# Arabidopsis thaliana ATI2 (ATG8-interacting protein 2) [Q8VY98]

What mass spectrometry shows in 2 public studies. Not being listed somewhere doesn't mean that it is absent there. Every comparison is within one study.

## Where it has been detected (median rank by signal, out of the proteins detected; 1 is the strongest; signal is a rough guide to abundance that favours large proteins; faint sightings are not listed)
whole plant	#7200 of 10000 (1 study)

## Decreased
24 h white light vs 0 h (etiolated) — whole seedlings of Arabidopsis thaliana Col-0 grown 3 days in the dark — 1.9-fold (n=3)
72 h white light vs 0 h (etiolated) — whole seedlings of Arabidopsis thaliana Col-0 grown 3 days in the dark — 2-fold (n=3)
96 h white light vs 0 h (etiolated) — whole seedlings of Arabidopsis thaliana Col-0 grown 3 days in the dark — 2.2-fold (n=3)